## CHLRE_02g078550v5 – Trichohyalin-plectin-homology domain-containing protein in Chlamydomonas reinhardtii

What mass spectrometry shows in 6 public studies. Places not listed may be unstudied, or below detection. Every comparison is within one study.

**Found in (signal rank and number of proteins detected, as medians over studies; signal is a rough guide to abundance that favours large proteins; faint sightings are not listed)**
cultured cells; rank 2700 of 6200 (4 studies, 1700 to 4100)

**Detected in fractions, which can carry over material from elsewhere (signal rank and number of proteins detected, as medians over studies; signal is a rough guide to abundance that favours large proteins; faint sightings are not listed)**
cultured cells, cilia; rank 120 of 820 (1 study)
cilia; rank 320 of 1100 (1 study)